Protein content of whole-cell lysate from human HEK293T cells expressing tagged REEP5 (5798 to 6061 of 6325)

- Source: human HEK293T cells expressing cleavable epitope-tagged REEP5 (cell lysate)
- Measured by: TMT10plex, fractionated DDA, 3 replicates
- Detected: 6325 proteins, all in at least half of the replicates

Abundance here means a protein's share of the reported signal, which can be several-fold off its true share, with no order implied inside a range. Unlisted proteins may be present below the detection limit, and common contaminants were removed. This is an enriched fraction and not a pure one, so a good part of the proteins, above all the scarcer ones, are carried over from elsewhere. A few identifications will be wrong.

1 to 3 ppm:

| Gene | Accession | Name | Known location |
| --- | --- | --- | --- |
| ACOX3 | O15254 | Peroxisomal acyl-coenzyme A oxidase 3 | peroxisome |
| ACSF2 | Q96CM8 | Medium-chain acyl-CoA ligase ACSF2, mitochondrial | mitochondrion |
| ALAD | P13716 | Delta-aminolevulinic acid dehydratase | cytoplasm and cytosol |
| ANKRD52 | Q8NB46 | Serine/threonine-protein phosphatase 6 regulatory ankyrin repeat subunit C |  |
| ARHGAP32 | A7KAX9 | Rho GTPase-activating protein 32 | postsynaptic density and cell projection |
| ARID3A | Q99856 | AT-rich interactive domain-containing protein 3A | nucleus and cytoplasm |
| ARL6IP6 | Q8N6S5 | ADP-ribosylation factor-like protein 6-interacting protein 6 | nucleus |
| ASB6 | Q9NWX5 | Ankyrin repeat and SOCS box protein 6 | cytoplasm |
| ATG14 | Q6ZNE5 | Beclin 1-associated autophagy-related key regulator | cytoplasm and endoplasmic reticulum |
| ATPAF1 | Q5TC12 | ATP synthase mitochondrial F1 complex assembly factor 1 | mitochondrion |
| ATRIP | Q8WXE1 | ATR-interacting protein | nucleus |
| B4GALT1 | P15291 | Beta-1,4-galactosyltransferase 1 | Golgi and cell membrane |
| BAG3 | O95817 | BAG family molecular chaperone regulator 3 | nucleus and cytoplasm |
| BCLAF3 | A2AJT9 | BCLAF1 and THRAP3 family member 3 | mitochondrion |
| BIN3 | Q9NQY0 | Bridging integrator 3 | cytoplasm and cytoskeleton |
| BORCS6 | Q96GS4 | BLOC-1-related complex subunit 6 | lysosome |
| BPGM | P07738 | Bisphosphoglycerate mutase |  |
| BTBD8 | Q5XKL5 | BTB/POZ domain-containing protein 8 | cell projection and axon |
| BTN2A1 | Q7KYR7 | Butyrophilin subfamily 2 member A1 | membrane |
| C1QL4 | Q86Z23 | Complement C1q-like protein 4 | secreted |
| CAMSAP3 | Q9P1Y5 | Calmodulin-regulated spectrin-associated protein 3 | cytoplasm and cytoskeleton |
| CAV1 | Q03135 | Caveolin-1 | Golgi and cell membrane |
| CC2D2A | Q9P2K1 | Coiled-coil and C2 domain-containing protein 2A | cytoplasm and cytoskeleton |
| CCDC77 | Q9BR77 | Coiled-coil domain-containing protein 77 |  |
| CCNE2 | O96020 | G1/S-specific cyclin-E2 | nucleus |
| CDC42EP4 | Q9H3Q1 | Cdc42 effector protein 4 | endomembrane system and cytoplasm |
| CDON | Q4KMG0 | Cell adhesion molecule-related/down-regulated by oncogenes | cell membrane |
| CELSR2 | Q9HCU4 | Cadherin EGF LAG seven-pass G-type receptor 2 | cell membrane |
| CELSR3 | Q9NYQ7 | Cadherin EGF LAG seven-pass G-type receptor 3 | cell membrane |
| CENPQ | Q7L2Z9 | Centromere protein Q | nucleus and chromosome |
| CENPU | Q71F23 | Centromere protein U | cytoplasm and nucleus |
| CEP41 | Q9BYV8 | Centrosomal protein of 41 kDa | cytoplasm and cytoskeleton |
| CEP43 | O95684 | Centrosomal protein 43 | cytoplasm and cytoskeleton |
| CERS6 | Q6ZMG9 | Ceramide synthase 6 | endoplasmic reticulum |
| CGRRF1 | Q99675 | Cell growth regulator with RING finger domain protein 1 | nucleus and endoplasmic reticulum |
| CHN1 | P15882 | N-chimaerin |  |
| CLCN6 | P51797 | H(+)/Cl(-) exchange transporter 6 | late endosome membrane |
| CLN5 | O75503 | Bis(monoacylglycero)phosphate synthase CLN5 | lysosome and membrane |
| CNTRL | Q7Z7A1 | Centriolin | cytoplasm and cytoskeleton |
| COBL | O75128 | Protein cordon-bleu | cell membrane and cytoplasm |
| COMMD9 | Q9P000 | COMM domain-containing protein 9 | nucleus and cytoplasmic vesicle |
| CRTC3 | Q6UUV7 | CREB-regulated transcription coactivator 3 | nucleus and cytoplasm |
| CRYGD | P07320 | Gamma-crystallin D |  |
| CSTPP1 | Q9H6J7 | Centriolar satellite-associated tubulin polyglutamylase complex regulator 1 | cytoplasm and cytoskeleton |
| CUEDC2 | Q9H467 | CUE domain-containing protein 2 | cytoplasm and nucleus |
| CXADR | P78310 | Coxsackievirus and adenovirus receptor | cell membrane and basolateral cell membrane |
| DCAF10 | Q5QP82 | DDB1- and CUL4-associated factor 10 |  |
| DCAF11 | Q8TEB1 | DDB1- and CUL4-associated factor 11 |  |
| DCHS1 | Q96JQ0 | Protocadherin-16 | cell membrane |
| DCTN3 | O75935 | Dynactin subunit 3 | cytoplasm and cytoskeleton |
| DENND2B | P78524 | DENN domain-containing protein 2B | cytoplasm and cell cortex |
| DENND5B | Q6ZUT9 | DENN domain-containing protein 5B | membrane |
| DEPDC1 | Q5TB30 | DEP domain-containing protein 1A | nucleus |
| DEPDC5 | O75140 | GATOR1 complex protein DEPDC5 | lysosome and cytoplasm |
| DET1 | Q7L5Y6 | DET1 homolog | nucleus |
| DGCR2 | P98153 | Integral membrane protein DGCR2/IDD | membrane |
| DHRS3 | O75911 | Short-chain dehydrogenase/reductase 3 | membrane |
| DHX35 | Q9H5Z1 | Probable ATP-dependent RNA helicase DHX35 |  |
| DIAPH2 | O60879 | Protein diaphanous homolog 2 | cytoplasm and cytosol |
| DIPK2A | Q8NDZ4 | Divergent protein kinase domain 2A | cytoplasmic vesicle and copi-coated vesicle |
| DIRAS1 | O95057 | GTP-binding protein Di-Ras1 | cell membrane |
| DISC1 | Q9NRI5 | Disrupted in schizophrenia 1 protein | cytoplasm and cytoskeleton |
| DNAJC14 | Q6Y2X3 | DnaJ homolog subfamily C member 14 | endoplasmic reticulum |
| DUSP23 | Q9BVJ7 | Dual specificity protein phosphatase 23 | cytoplasm and cytosol |
| ELF2 | Q15723 | ETS-related transcription factor Elf-2 | nucleus |
| ENY2 | Q9NPA8 | Transcription and mRNA export factor ENY2 | nucleus and nucleoplasm |
| ERCC6L2 | Q5T890 | DNA excision repair protein ERCC-6-like 2 | nucleus and cytoplasm |
| ERF | P50548 | ETS domain-containing transcription factor ERF | nucleus |
| ETAA1 | Q9NY74 | Ewing's tumor-associated antigen 1 | nucleus |
| ETNK2 | Q9NVF9 | Ethanolamine kinase 2 |  |
| FAM13B | Q9NYF5 | Protein FAM13B |  |
| FAM193A | P78312 | Protein FAM193A |  |
| FAM8A1 | Q9UBU6 | Protein FAM8A1 | membrane |
| FAT4 | Q6V0I7 | Protocadherin Fat 4 | membrane |
| FBN1 | P35555 | Fibrillin-1 | secreted and extracellular space |
| FBXL12 | Q9NXK8 | F-box/LRR-repeat protein 12 |  |
| FBXW9 | Q5XUX1 | F-box/WD repeat-containing protein 9 |  |
| FOXJ3 | Q9UPW0 | Forkhead box protein J3 | nucleus |
| FURIN | P09958 | Furin | Golgi and cell membrane |
| GABPA | Q06546 | GA-binding protein alpha chain | nucleus |
| GALNT10 | Q86SR1 | Polypeptide N-acetylgalactosaminyltransferase 10 | Golgi |
| GALNT11 | Q8NCW6 | Polypeptide N-acetylgalactosaminyltransferase 11 | Golgi |
| GAREM1 | Q9H706 | GRB2-associated and regulator of MAPK protein 1 |  |
| GAS8 | O95995 | Dynein regulatory complex subunit 4 | cytoplasm and cytoskeleton |
| GHITM | Q9H3K2 | Growth hormone-inducible transmembrane protein | mitochondrion |
| GLCCI1 | Q86VQ1 | Glucocorticoid-induced transcript 1 protein |  |
| GNPTG | Q9UJJ9 | N-acetylglucosamine-1-phosphotransferase subunit gamma | secreted and Golgi |
| GPATCH11 | Q8N954 | G patch domain-containing protein 11 | chromosome and centromere |
| GPBP1 | Q86WP2 | Vasculin | nucleus and cytoplasm |
| GPBP1L1 | Q9HC44 | Vasculin-like protein 1 | nucleus |
| GPC6 | Q9Y625 | Glypican-6 | cell membrane and secreted |
| GPR155 | Q7Z3F1 | Lysosomal cholesterol signaling protein | lysosome |
| GRAMD1B | Q3KR37 | Protein Aster-B | endoplasmic reticulum and cell membrane |
| GREB1 | Q4ZG55 | Protein GREB1 | membrane |
| GSDMA | Q96QA5 | Gasdermin-A | cytoplasm and perinuclear region |
| HAPLN3 | Q96S86 | Hyaluronan and proteoglycan link protein 3 | secreted and extracellular space |
| HDDC2 | Q7Z4H3 | 5'-deoxynucleotidase HDDC2 |  |
| HEMK2 | Q9Y5N5 | Methyltransferase HEMK2 | nucleus |
| HEXD | Q8WVB3 | Hexosaminidase D | cytoplasm and nucleus |
| HLA-DQB1 | P01920 | HLA class II histocompatibility antigen, DQ beta 1 chain | cell membrane and endoplasmic reticulum |
| HLA-DRB1 | P01911 | HLA class II histocompatibility antigen, DRB1 beta chain | cell membrane and endoplasmic reticulum |
| HTRA2 | O43464 | Serine protease HTRA2, mitochondrial | mitochondrion and endoplasmic reticulum |
| HUS1 | O60921 | Checkpoint protein HUS1 | nucleus and cytoplasm |
| ICE2 | Q659A1 | Little elongation complex subunit 2 | nucleus |
| IDH3G | P51553 | Isocitrate dehydrogenase [NAD] subunit gamma, mitochondrial | mitochondrion |
| IFNAR1 | P17181 | Interferon alpha/beta receptor 1 | cell membrane and late endosome |
| IFRD1 | O00458 | Interferon-related developmental regulator 1 |  |
| IL27RA | Q6UWB1 | Interleukin-27 receptor subunit alpha | membrane |
| INO80D | Q53TQ3 | INO80 complex subunit D | nucleus |
| INTS9 | Q9NV88 | Integrator complex subunit 9 | nucleus and cytoplasm |
| JAKMIP1 | Q96N16 | Janus kinase and microtubule-interacting protein 1 | cytoplasm and cytoskeleton |
| KAZN | Q674X7 | Kazrin | cytoplasm and cytoskeleton |
| KBTBD8 | Q8NFY9 | Kelch repeat and BTB domain-containing protein 8 | cytoplasm and cytoskeleton |
| KIAA0513 | O60268 | Uncharacterized protein KIAA0513 | cytoplasm |
| LCOR | Q96JN0 | Ligand-dependent corepressor | nucleus |
| LHFPL2 | Q6ZUX7 | LHFPL tetraspan subfamily member 2 protein | membrane |
| LIMCH1 | Q9UPQ0 | LIM and calponin homology domains-containing protein 1 | cytoplasm and cytoskeleton |
| LLGL2 | Q6P1M3 | LLGL scribble cell polarity complex component 2 | cytoplasm |
| LPGAT1 | Q92604 | Acyl-CoA:lysophosphatidylglycerol acyltransferase 1 | endoplasmic reticulum |
| LPIN3 | Q9BQK8 | Phosphatidate phosphatase LPIN3 | nucleus |
| LRP5 | O75197 | Low-density lipoprotein receptor-related protein 5 | membrane and endoplasmic reticulum |
| LRP6 | O75581 | Low-density lipoprotein receptor-related protein 6 | cell membrane and endoplasmic reticulum |
| LTBP1 | Q14766 | Latent-transforming growth factor beta-binding protein 1 | secreted and extracellular space |
| LZTS1 | Q9Y250 | Leucine zipper putative tumor suppressor 1 | cytoplasm and cell membrane |
| LZTS3 | O60299 | Leucine zipper putative tumor suppressor 3 | synapse and postsynaptic density |
| MANEA | Q5SRI9 | Glycoprotein endo-alpha-1,2-mannosidase | Golgi |
| MAP3K1 | Q13233 | Mitogen-activated protein kinase kinase kinase 1 |  |
| MAP3K20 | Q9NYL2 | Mitogen-activated protein kinase kinase kinase 20 | cytoplasm and nucleus |
| MAPK7 | Q13164 | Mitogen-activated protein kinase 7 | cytoplasm and nucleus |
| MBD4 | O95243 | Methyl-CpG-binding domain protein 4 | nucleus |
| MBIP | Q9NS73 | MAP3K12-binding inhibitory protein 1 | nucleus and cytoplasm |
| MBTPS1 | Q14703 | Membrane-bound transcription factor site-1 protease | endoplasmic reticulum and Golgi |
| MCFD2 | Q8NI22 | Multiple coagulation factor deficiency protein 2 | endoplasmic reticulum and Golgi |
| MCM10 | Q7L590 | Protein MCM10 homolog | nucleus |
| METTL5 | Q9NRN9 | rRNA N(6)-adenosine-methyltransferase METTL5 | nucleus and presynapse |
| MFHAS1 | Q9Y4C4 | Malignant fibrous histiocytoma-amplified sequence 1 | cytoplasm |
| MFSD14B | Q5SR56 | Hippocampus abundant transcript-like protein 1 | membrane |
| MINDY2 | Q8NBR6 | Ubiquitin carboxyl-terminal hydrolase MINDY-2 |  |
| MLLT1 | Q03111 | Protein ENL | nucleus |
| MON1A | Q86VX9 | Vacuolar fusion protein MON1 homolog A |  |
| MRPS11 | P82912 | Small ribosomal subunit protein uS11m | mitochondrion |
| MRS2 | Q9HD23 | Magnesium transporter MRS2 homolog, mitochondrial | mitochondrion |
| MSANTD4 | Q8NCY6 | Myb/SANT-like DNA-binding domain-containing protein 4 |  |
| MTMR4 | Q9NYA4 | Phosphatidylinositol-3,5-bisphosphate 3-phosphatase MTMR4 | early endosome membrane and recycling endosome membrane |
| MTO1 | Q9Y2Z2 | 5-taurinomethyluridine-[tRNA] synthase subunit MTO1, mitochondrial | mitochondrion |
| MTX3 | Q5HYI7 | Metaxin-3 | mitochondrion |
| MYC | P01106 | Myc proto-oncogene protein | nucleus and nucleoplasm |
| NADK | O95544 | NAD kinase |  |
| NAGLU | P54802 | Alpha-N-acetylglucosaminidase | lysosome |
| NBPF10 | Q6P3W6 | NBPF family member NBPF10 | cytoplasm |
| NDUFS7 | O75251 | NADH dehydrogenase [ubiquinone] iron-sulfur protein 7, mitochondrial | mitochondrion |
| NECTIN2 | Q92692 | Nectin-2 | cell membrane |
| NHSL3 | Q9P206 | NHS-like protein 3 |  |
| NLGN1 | Q8N2Q7 | Neuroligin-1 | cell membrane and postsynaptic density |
| NR2C1 | P13056 | Nuclear receptor subfamily 2 group C member 1 | nucleus and pml body |
| NR2F1 | P10589 | COUP transcription factor 1 | nucleus |
| NUBP2 | Q9Y5Y2 | Cytosolic Fe-S cluster assembly factor NUBP2 | nucleus and cytoplasm |
| NUSAP1 | Q9BXS6 | Nucleolar and spindle-associated protein 1 | cytoplasm and nucleus |
| OGFOD3 | Q6PK18 | 2-oxoglutarate and iron-dependent oxygenase domain-containing protein 3 | membrane |
| ORMDL2 | Q53FV1 | ORM1-like protein 2 | endoplasmic reticulum |
| PALB2 | Q86YC2 | Partner and localizer of BRCA2 | nucleus |
| PAM | P19021 | Peptidyl-glycine alpha-amidating monooxygenase | cytoplasmic vesicle and secretory vesicle membrane |
| PAM16 | Q9Y3D7 | Mitochondrial import inner membrane translocase subunit TIM16 | mitochondrion |
| PASK | Q96RG2 | PAS domain-containing serine/threonine-protein kinase | cytoplasm and nucleus |
| PBX2 | P40425 | Pre-B-cell leukemia transcription factor 2 | nucleus |
| PDAP1 | Q13442 | 28 kDa heat- and acid-stable phosphoprotein |  |
| PDE5A | O76074 | cGMP-specific 3',5'-cyclic phosphodiesterase |  |
| PDPN | Q86YL7 | Podoplanin | membrane and cell projection |
| PEX11B | O96011 | Peroxisomal membrane protein 11B | peroxisome |
| PI4KB | Q9UBF8 | Phosphatidylinositol 4-kinase beta | endomembrane system and mitochondrion |
| PIGO | Q8TEQ8 | GPI ethanolamine phosphate transferase 3, catalytic subunit | endoplasmic reticulum |
| PKP2 | Q99959 | Plakophilin-2 | nucleus and cell junction |
| PLCH1 | Q4KWH8 | 1-phosphatidylinositol 4,5-bisphosphate phosphodiesterase eta-1 | cytoplasm and membrane |
| PLEKHA3 | Q9HB20 | Pleckstrin homology domain-containing family A member 3 | Golgi |
| PLEKHG1 | Q9ULL1 | Pleckstrin homology domain-containing family G member 1 |  |
| PMS1 | P54277 | PMS1 protein homolog 1 | nucleus |
| PNPLA8 | Q9NP80 | Calcium-independent phospholipase A2-gamma | endoplasmic reticulum and mitochondrion |
| PODXL2 | Q9NZ53 | Podocalyxin-like protein 2 | membrane |
| POLDIP3 | Q9BY77 | Polymerase delta-interacting protein 3 | nucleus and cytoplasm |
| POMT2 | Q9UKY4 | Protein O-mannosyl-transferase 2 | endoplasmic reticulum |
| PPP6R1 | Q9UPN7 | Serine/threonine-protein phosphatase 6 regulatory subunit 1 | cytoplasm |
| PRKAB1 | Q9Y478 | 5'-AMP-activated protein kinase subunit beta-1 |  |
| PRR11 | Q96HE9 | Proline-rich protein 11 | cytoplasm and nucleus |
| PSEN1 | P49768 | Presenilin-1 | endoplasmic reticulum and Golgi |
| PTPN12 | Q05209 | Tyrosine-protein phosphatase non-receptor type 12 | cytoplasm and cell junction |
| PTPN14 | Q15678 | Tyrosine-protein phosphatase non-receptor type 14 | cytoplasm and cytoskeleton |
| Q6ZSR9 | Q6ZSR9 | Uncharacterized protein FLJ45252 |  |
| RAI1 | Q7Z5J4 | Retinoic acid-induced protein 1 | cytoplasm and nucleus |
| RAP2A | P10114 | Ras-related protein Rap-2a | midbody and cell projection |
| RASSF7 | Q02833 | Ras association domain-containing protein 7 | cytoplasm and cytoskeleton |
| RBM24 | Q9BX46 | RNA-binding protein 24 | nucleus and cytoplasm |
| RET | P07949 | Proto-oncogene tyrosine-protein kinase receptor Ret | cell membrane and endosome membrane |
| RHBDD1 | Q8TEB9 | Rhomboid-related protein 4 | endoplasmic reticulum and mitochondrion |
| RILPL1 | Q5EBL4 | RILP-like protein 1 | cytoplasm and cytosol |
| RNF19A | Q9NV58 | E3 ubiquitin-protein ligase RNF19A | membrane and cytoplasm |
| RNF5 | Q99942 | E3 ubiquitin-protein ligase RNF5 | cell membrane and mitochondrion |
| RP9 | Q8TA86 | Retinitis pigmentosa 9 protein | nucleus |
| RPUSD4 | Q96CM3 | Pseudouridylate synthase RPUSD4, mitochondrial | mitochondrion and nucleus |
| RRP36 | Q96EU6 | Ribosomal RNA processing protein 36 homolog | nucleus and nucleolus |
| RTN4RL2 | Q86UN3 | Reticulon-4 receptor-like 2 | cell membrane and membrane raft |
| RWDD2B | P57060 | RWD domain-containing protein 2B |  |
| SCARA3 | Q6AZY7 | Scavenger receptor class A member 3 | endoplasmic reticulum and Golgi |
| SCRN3 | Q0VDG4 | Secernin-3 |  |
| SEMA3C | Q99985 | Semaphorin-3C | secreted |
| SEMA4F | O95754 | Semaphorin-4F | cell membrane and postsynaptic density |
| SENP7 | Q9BQF6 | Sentrin-specific protease 7 | cytoplasm |
| SESN3 | P58005 | Sestrin-3 | cytoplasm |
| SGCB | Q16585 | Beta-sarcoglycan | cell membrane and sarcolemma |
| SGSM3 | Q96HU1 | Small G protein signaling modulator 3 | cytoplasm |
| SHCBP1 | Q8NEM2 | SHC SH2 domain-binding protein 1 | midbody and cytoplasm |
| SIK2 | Q9H0K1 | Serine/threonine-protein kinase SIK2 | cytoplasm and endoplasmic reticulum |
| SIKE1 | Q9BRV8 | Suppressor of IKBKE 1 | cytoplasm |
| SLC27A6 | Q9Y2P4 | Long-chain fatty acid transport protein 6 | cell membrane and sarcolemma |
| SLC35A2 | P78381 | UDP-galactose translocator | endoplasmic reticulum and Golgi |
| SLC39A7 | Q92504 | Zinc transporter SLC39A7 | endoplasmic reticulum and Golgi |
| SLC41A1 | Q8IVJ1 | Solute carrier family 41 member 1 | cell membrane and basolateral cell membrane |
| SLC47A1 | Q96FL8 | Multidrug and toxin extrusion protein 1 | cell membrane and apical cell membrane |
| SLX4 | Q8IY92 | Structure-specific endonuclease subunit SLX4 | nucleus |
| SMARCD3 | Q6STE5 | SWI/SNF-related matrix-associated actin-dependent regulator of chromatin subfamily D member 3 | nucleus |
| SMIM19 | Q96E16 | Small integral membrane protein 19 | membrane |
| SORCS1 | Q8WY21 | VPS10 domain-containing receptor SorCS1 | membrane |
| SOX13 | Q9UN79 | Transcription factor SOX-13 | nucleus and cytoplasm |
| SPAG1 | Q07617 | Sperm-associated antigen 1 | cytoplasm and dynein axonemal particle |
| SUDS3 | Q9H7L9 | Sin3 histone deacetylase corepressor complex component SDS3 | nucleus |
| SUFU | Q9UMX1 | Suppressor of fused homolog | cytoplasm and nucleus |
| TADA3 | O75528 | Transcriptional adapter 3 | nucleus |
| THAP4 | Q8WY91 | Peroxynitrite isomerase THAP4 | cytoplasm and nucleus |
| TMEFF1 | Q8IYR6 | Tomoregulin-1 | cell membrane |
| TMEM160 | Q9NX00 | Transmembrane protein 160 | mitochondrion |
| TMEM51 | Q9NW97 | Transmembrane protein 51 | membrane |
| TMPPE | Q6ZT21 | Transmembrane protein with metallophosphoesterase domain | membrane |
| TMSB15A | P0CG34 | Thymosin beta-15A | cytoplasm and cytoskeleton |
| TOB2 | Q14106 | Protein Tob2 | cytoplasm |
| TOR2A | Q5JU69 | Torsin-2A | endoplasmic reticulum |
| TPST1 | O60507 | Protein-tyrosine sulfotransferase 1 | Golgi |
| TRAF4 | Q9BUZ4 | TNF receptor-associated factor 4 | cytoplasm and nucleus |
| TRIM24 | O15164 | Transcription intermediary factor 1-alpha | nucleus and cytoplasm |
| TRIM39 | Q9HCM9 | E3 ubiquitin-protein ligase TRIM39 | cytoplasm and cytosol |
| TTC21B | Q7Z4L5 | Tetratricopeptide repeat protein 21B | cytoplasm and cytoskeleton |
| TUBD1 | Q9UJT1 | Tubulin delta chain | nucleus and cytoplasm |
| UBAP1 | Q9NZ09 | Ubiquitin-associated protein 1 | cytoplasm and cytosol |
| UGCG | Q16739 | Ceramide glucosyltransferase | Golgi |
| UNC5B | Q8IZJ1 | Netrin receptor UNC5B | cell membrane and membrane raft |
| UNG | P13051 | Uracil-DNA glycosylase | mitochondrion and nucleus |
| UPP1 | Q16831 | Uridine phosphorylase 1 |  |
| USP40 | Q9NVE5 | Ubiquitin carboxyl-terminal hydrolase 40 |  |
| USP53 | Q70EK8 | Ubiquitin carboxyl-terminal hydrolase 53 | cell junction and tight junction |
| VCAN | P13611 | Versican core protein | secreted and extracellular space |
| VPS13D | Q5THJ4 | Intermembrane lipid transfer protein VPS13D |  |
| WDR47 | O94967 | WD repeat-containing protein 47 | cytoplasm and cytoskeleton |
| WRNIP1 | Q96S55 | ATPase WRNIP1 | nucleus and cytoplasm |
| WWOX | Q9NZC7 | WW domain-containing oxidoreductase | cytoplasm and nucleus |
| XPA | P23025 | DNA repair protein complementing XP-A cells | nucleus |
| YJU2B | P13994 | Probable splicing factor YJU2B | nucleus |
| ZBTB2 | Q8N680 | Zinc finger and BTB domain-containing protein 2 | nucleus |
| ZCCHC7 | Q8N3Z6 | Zinc finger CCHC domain-containing protein 7 | nucleus and nucleolus |
| ZDHHC20 | Q5W0Z9 | Palmitoyltransferase ZDHHC20 | Golgi and cell membrane |
| ZNF16 | P17020 | Zinc finger protein 16 | nucleus |
| ZNF346 | Q9UL40 | Zinc finger protein 346 | nucleus and nucleolus |
| ZNF503 | Q96F45 | Zinc finger protein 503 | nucleus |
| ZNF521 | Q96K83 | Zinc finger protein 521 | nucleus |
| ZNF620 | Q6ZNG0 | Zinc finger protein 620 | nucleus |
| ZNF773 | Q6PK81 | Zinc finger protein 773 | nucleus |
| ZSCAN25 | Q6NSZ9 | Zinc finger and SCAN domain-containing protein 25 | nucleus |